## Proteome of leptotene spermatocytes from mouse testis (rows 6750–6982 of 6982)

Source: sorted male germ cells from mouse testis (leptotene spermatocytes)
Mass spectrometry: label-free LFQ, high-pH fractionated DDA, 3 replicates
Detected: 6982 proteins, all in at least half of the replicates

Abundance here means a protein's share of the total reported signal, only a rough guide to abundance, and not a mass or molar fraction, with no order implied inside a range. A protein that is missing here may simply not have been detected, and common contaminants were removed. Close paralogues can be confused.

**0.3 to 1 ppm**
Abcb10 ATP-binding cassette sub-family B member 10, mitochondrial
Abhd18 Protein ABHD18
Acot1 Acyl-coenzyme A thioesterase 1
Acot11 Acyl-coenzyme A thioesterase 11
Acsf3 Malonate--CoA ligase ACSF3, mitochondrial
Ada Adenosine deaminase
Agrn Agrin
Alkbh1 Nucleic acid dioxygenase ALKBH1
Alkbh8 tRNA (carboxymethyluridine(34)-5-O)-methyltransferase ALKBH8
Apba3 Amyloid-beta A4 precursor protein-binding family A member 3
Arhgap31 Rho GTPase-activating protein 31
Arhgef10l Rho guanine nucleotide exchange factor 10-like protein
Arhgef25 Rho guanine nucleotide exchange factor 25
Arsb Arylsulfatase B
Atp9a Probable phospholipid-transporting ATPase IIA
B3galnt2 UDP-GalNAc:beta-1,3-N-acetylgalactosaminyltransferase 2
Bag3 BAG family molecular chaperone regulator 3
Bend3 BEN domain-containing protein 3
Blzf1 Golgin-45
Brwd3 Bromodomain and WD repeat-containing protein 3
Btk Tyrosine-protein kinase BTK
C2cd2l Phospholipid transfer protein C2CD2L
Capn1 Calpain-1 catalytic subunit
Capn2 Calpain-2 catalytic subunit
Cbr3 Carbonyl reductase [NADPH] 3
Ccdc14 Coiled-coil domain-containing protein 14
Ccpg1 Cell cycle progression protein 1
Cda Cytidine deaminase
Cdh3 Cadherin-3
Cdk17 Cyclin-dependent kinase 17
Chic2 Cysteine-rich hydrophobic domain-containing protein 2
Chtf8 Chromosome transmission fidelity protein 8 homolog
Clcn3 H(+)/Cl(-) exchange transporter 3
Clmn Calmin
Cnst Consortin
Crmp1 Dihydropyrimidinase-related protein 1
Crtc3 CREB-regulated transcription coactivator 3
Csad Cysteine sulfinic acid decarboxylase
Ctps2 CTP synthase 2
Ctsh Pro-cathepsin H
Dab1 Disabled homolog 1
Dapk3 Death-associated protein kinase 3
Depdc7 DEP domain-containing protein 7
Dnal1 Dynein axonemal light chain 1
Eef2kmt Protein-lysine N-methyltransferase EEF2KMT
Efhb EF-hand domain-containing family member B
Ehbp1l1 EH domain-binding protein 1-like protein 1
Eid2 EP300-interacting inhibitor of differentiation 2
Elmo3 Engulfment and cell motility protein 3
Eml1 Echinoderm microtubule-associated protein-like 1
Endod1 Endonuclease domain-containing 1 protein
Esyt3 Extended synaptotagmin-3
Eurl Protein EURL homolog
Fam53c Protein FAM53C
Fan1 Fanconi-associated nuclease 1
Fbxo47 F-box only protein 47
Fem1b Protein fem-1 homolog B
Fez2 Fasciculation and elongation protein zeta-2
Fgd1 FYVE, RhoGEF and PH domain-containing protein 1
Fkbp11 Peptidyl-prolyl cis-trans isomerase FKBP11
Flywch1 FLYWCH-type zinc finger-containing protein 1
Frzb Secreted frizzled-related protein 3
Gpt2 Alanine aminotransferase 2
Gripap1 GRIP1-associated protein 1
Grpel2 GrpE protein homolog 2, mitochondrial
Heg1 Protein HEG homolog 1
Helq Helicase POLQ-like
Hexd Hexosaminidase D
Hmgcr 3-hydroxy-3-methylglutaryl-coenzyme A reductase
Hspa12a Heat shock 70 kDa protein 12A
Hspb9 Heat shock protein beta-9
Hykk Hydroxylysine kinase
Ifitm3/Ifitm2 Interferon-induced transmembrane protein 3
Igbp1 Immunoglobulin-binding protein 1
Immp1l Mitochondrial inner membrane protease subunit 1
Ireb2 Iron-responsive element-binding protein 2
Irgq Immunity-related GTPase family Q protein
Itga3 Integrin alpha-3
Jmjd8 JmjC domain-containing protein 8
Kdm4c Lysine-specific demethylase 4C
Klhl9 Kelch-like protein 9
Krcc1 Lysine-rich coiled-coil protein 1
Krt7 Keratin, type II cytoskeletal 7
Lacc1 Purine nucleoside phosphorylase LACC1
Lef1 Lymphoid enhancer-binding factor 1
Lgals3 Galectin-3
Lig4 DNA ligase 4
Lyzl6 Lysozyme-like protein 6
Lzts3 Leucine zipper putative tumor suppressor 3
Map3k15 Mitogen-activated protein kinase kinase kinase 15
Mast3 Microtubule-associated serine/threonine-protein kinase 3
Mbd6 Methyl-CpG-binding domain protein 6
Mcu Calcium uniporter protein, mitochondrial
Meak7 MTOR-associated protein MEAK7
Mettl17 Ribosome assembly protein METTL17, mitochondrial
Mfsd10 Major facilitator superfamily domain-containing protein 10
Mfsd8 Major facilitator superfamily domain-containing protein 8
Mgat1 Alpha-1,3-mannosyl-glycoprotein 2-beta-N-acetylglucosaminyltransferase
Mmab Corrinoid adenosyltransferase MMAB
Mnt Max-binding protein MNT
Mpzl1 Myelin protein zero-like protein 1
Mrc2 C-type mannose receptor 2
Mroh2a Maestro heat-like repeat-containing protein family member 2A
Mterf2 Transcription termination factor 2, mitochondrial
Myo1e Unconventional myosin-Ie
Myorg Myogenesis-regulating glycosidase
Naalad2 N-acetylated-alpha-linked acidic dipeptidase 2
Ndel1 Nuclear distribution protein nudE-like 1
Ndufa11 NADH dehydrogenase [ubiquinone] 1 alpha subcomplex subunit 11
Neo1 Neogenin
Net1 Neuroepithelial cell-transforming gene 1 protein
Nfe2l1 Endoplasmic reticulum membrane sensor NFE2L1
Niban1 Protein Niban 1
Oxld1 Oxidoreductase-like domain-containing protein 1
Pacrg Parkin coregulated gene protein homolog
Pan3 PAN2-PAN3 deadenylation complex subunit Pan3
Pcgf6 Polycomb group RING finger protein 6
Pcnx3 Pecanex-like protein 3
Pde3b cGMP-inhibited 3',5'-cyclic phosphodiesterase 3B
Pex11g Peroxisomal membrane protein 11C
Pex39 Peroxisomal biogenesis factor 39
Pitpnm2 Membrane-associated phosphatidylinositol transfer protein 2
Pkp1 Plakophilin-1
Plekhg2 Pleckstrin homology domain-containing family G member 2
Plekho2 Pleckstrin homology domain-containing family O member 2
Polh DNA polymerase eta
Primpol DNA-directed primase/polymerase protein
Prkar2a cAMP-dependent protein kinase type II-alpha regulatory subunit
Prss45 Inactive serine protease 45
Pxk PX domain-containing protein kinase-like protein
Q9D2X8 Uncharacterized protein C8orf76 homolog
Rce1 CAAX prenyl protease 2
Rfx8 DNA-binding protein RFX8
Ric8b Chaperone Ric-8B
Ripk1 Receptor-interacting serine/threonine-protein kinase 1
Rnf168 E3 ubiquitin-protein ligase RNF168
Rusf1 RUS family member 1
Rxylt1 Ribitol-5-phosphate xylosyltransferase 1
Scrn1 Secernin-1
Serpinb1a Leukocyte elastase inhibitor A
Serpini1 Neuroserpin
Setd5 Histone-lysine N-methyltransferase SETD5
Sgo1 Shugoshin 1
Sh3d19 SH3 domain-containing protein 19
Slc25a24 Mitochondrial adenyl nucleotide antiporter SLC25A24
Slc35a3 UDP-N-acetylglucosamine transporter
Slc35e1 Solute carrier family 35 member E1
Smad1 Mothers against decapentaplegic homolog 1
Snx29 Sorting nexin-29
Sohlh2 Spermatogenesis- and oogenesis-specific basic helix-loop-helix-containing protein 2
Sos1 Son of sevenless homolog 1
Sox3 Transcription factor SOX-3
Spag4 Sperm-associated antigen 4 protein
Spire1 Protein spire homolog 1
Swsap1 ATPase SWSAP1
Syn2 Synapsin-2
Tada2a Transcriptional adapter 2-alpha
Tanc1 Protein TANC1
Tbc1d2b TBC1 domain family member 2B
Tcaf2 TRPM8 channel-associated factor 2
Tcf21/Msc Transcription factor 21
Tdrp Testis development-related protein
Tekt3 Tektin-3
Tgfb1 Transforming growth factor beta-1 proprotein
Tgfb1i1 Transforming growth factor beta-1-induced transcript 1 protein
Tmbim6 Bax inhibitor 1
Tmco3 Transmembrane and coiled-coil domain-containing protein 3
Tmem186 Transmembrane protein 186
Tmem254 Transmembrane protein 254
Tmub2 Transmembrane and ubiquitin-like domain-containing protein 2
Togaram1 TOG array regulator of axonemal microtubules protein 1
Tor1aip2 Torsin-1A-interacting protein 2
Trim6 Tripartite motif-containing protein 6
Trnau1ap tRNA selenocysteine 1-associated protein 1
Tspyl1 Testis-specific Y-encoded-like protein 1
Tsr3 18S rRNA aminocarboxypropyltransferase
Ttc7b Tetratricopeptide repeat protein 7B
Ttll13 Tubulin polyglutamylase TTLL13
Tulp3 Tubby-related protein 3
Txnip Thioredoxin-interacting protein
Tysnd1 Peroxisomal leader peptide-processing protease
Uckl1 Uridine-cytidine kinase-like 1
Usp46/Usp12 Ubiquitin carboxyl-terminal hydrolase 46
Uvssa UV-stimulated scaffold protein A
Vcam1 Vascular cell adhesion protein 1
Wars2 Tryptophan--tRNA ligase, mitochondrial
Wipi1 WD repeat domain phosphoinositide-interacting protein 1
Xrcc3 DNA repair protein XRCC3
Zbtb24 Zinc finger and BTB domain-containing protein 24
Zbtb3 Zinc finger and BTB domain-containing protein 3
Zdhhc5 Palmitoyltransferase ZDHHC5
Zkscan3 Zinc finger protein with KRAB and SCAN domains 3
Znf319 Zinc finger protein 319
Znf592 Zinc finger protein 592
Znf653 Zinc finger protein 653
Znf691 Zinc finger protein 691
Zswim3 Zinc finger SWIM domain-containing protein 3

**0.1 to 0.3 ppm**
Adh1 Alcohol dehydrogenase 1
Asxl2 Putative Polycomb group protein ASXL2
Cd109 CD109 antigen
Chpf Chondroitin sulfate synthase 2
Cttnbp2nl CTTNBP2 N-terminal-like protein
Dennd4b DENN domain-containing protein 4B
Eif2ak2 Interferon-induced, double-stranded RNA-activated protein kinase
Eola1 Protein EOLA1
Eqtn Equatorin
Glrx Glutaredoxin-1
Gzmc/Gzmg/Gzme/… Granzyme C
Jade2 E3 ubiquitin-protein ligase Jade-2
L3mbtl2 Lethal(3)malignant brain tumor-like protein 2
Lgals8 Galectin-8
Lipa Lysosomal acid lipase/cholesteryl ester hydrolase
Mrpl35 Large ribosomal subunit protein bL35m
Ncf1 Neutrophil cytosol factor 1
Nckap1l Nck-associated protein 1-like
Nfic Nuclear factor 1 C-type
Nsmaf Protein FAN
Pcyox1l Prenylcysteine oxidase 1-like
Pld4 5'-3' exonuclease PLD4
Plpp3 Phospholipid phosphatase 3
Podxl2 Podocalyxin-like protein 2
Slc44a1 Choline transporter-like protein 1
Spaca9 Sperm acrosome-associated protein 9
Spata16 Spermatogenesis-associated protein 16
Svil Supervillin
Thy1 Thy-1 membrane glycoprotein
Tmem143 Transmembrane protein 143
Trim21 E3 ubiquitin-protein ligase TRIM21
Vav1 Proto-oncogene vav
Wdfy3 WD repeat and FYVE domain-containing protein 3
Zbtb43 Zinc finger and BTB domain-containing protein 43
Zeb2 Zinc finger E-box-binding homeobox 2
Zfp292 Zinc finger protein 292